== Macaca mulatta HNRNPDL, Heterogeneous nuclear ribonucleoprotein D-like ==

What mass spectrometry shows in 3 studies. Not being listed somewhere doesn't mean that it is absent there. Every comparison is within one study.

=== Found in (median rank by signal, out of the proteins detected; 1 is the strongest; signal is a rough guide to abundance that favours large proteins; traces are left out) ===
- thymus [no. 140 of 6800 (1 study)]
- pituitary gland [no. 230 of 7200 (1 study)]
- skin of back [no. 250 of 5300 (1 study)]
- spleen [no. 280 of 6400 (1 study)]
- cecum [no. 280 of 6500 (1 study)]
- uterus [no. 260 of 4800 (1 study)]
- lung [no. 300 of 6200 (1 study)]
- ovary [no. 280 of 4400 (1 study)]
- adrenal gland [no. 360 of 7100 (1 study)]
- stomach [no. 380 of 6600 (1 study)]
- duodenum [no. 380 of 5900 (1 study)]
- ileocecum [no. 390 of 5300 (1 study)]
- superior temporal gyrus [no. 460 of 6000 (1 study)]
- supramarginal gyrus [no. 530 of 6200 (1 study)]
- thyroid gland [no. 500 of 5000 (1 study)]
- pancreas [no. 530 of 5300 (1 study)]
- frontal pole [no. 700 of 6000 (1 study)]
- hippocampus [no. 700 of 5800 (1 study)]
- kidney [no. 710 of 5900 (1 study)]
- carotid artery [no. 630 of 4500 (1 study)]
- aortic arch [no. 670 of 4800 (1 study)]
- hypothalamus [no. 770 of 6100 (1 study)]
- liver [no. 860 of 4900 (1 study)]
- heart [no. 930 of 3300 (1 study)]
- femoral vein [no. 950 of 3300 (1 study)]
- fallopian tube [no. 1500 of 6400 (1 study)]
- primary visual cortex [no. 680 of 1200 (1 study)]
- femoral artery [no. 1300 of 3500 (1 study)]
- skeletal muscle [no. 1000 of 2000 (1 study)]
- facial skin [no. 1500 of 3400 (1 study)]

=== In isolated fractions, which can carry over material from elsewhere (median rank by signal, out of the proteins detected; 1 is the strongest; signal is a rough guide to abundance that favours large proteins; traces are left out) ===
- prefrontal cortex, heat-stable fraction [no. 180 of 1200 (1 study)]